## Caenorhabditis elegans C17H12.1a (WD_REPEATS_REGION domain-containing protein)

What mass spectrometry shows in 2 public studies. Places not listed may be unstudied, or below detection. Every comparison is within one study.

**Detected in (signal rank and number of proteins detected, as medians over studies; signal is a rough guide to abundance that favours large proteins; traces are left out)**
- L4 larva: rank 1200 of 6000 (1 study)
- whole body: rank 1500 of 5800 (2 studies, 1200 to 1800)

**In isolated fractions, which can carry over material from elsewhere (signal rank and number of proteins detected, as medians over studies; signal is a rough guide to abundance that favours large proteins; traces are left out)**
- L4 larva, mitochondria: rank 1200 of 5900 (1 study)